Title: Ig-like domain-containing protein (A0A4X1T429) in Sus scrofa

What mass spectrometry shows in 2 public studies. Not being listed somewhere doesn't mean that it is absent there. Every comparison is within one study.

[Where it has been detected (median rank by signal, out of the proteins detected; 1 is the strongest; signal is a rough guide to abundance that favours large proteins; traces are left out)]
pituitary gland: no. 1800 of 6400 (1 study)

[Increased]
backfat of Ningxiang barrow pigs; 240 days vs 60 days of age: 6.1× (n=3)
backfat of Ningxiang barrow pigs; 360 days vs 60 days of age: 6× (n=3)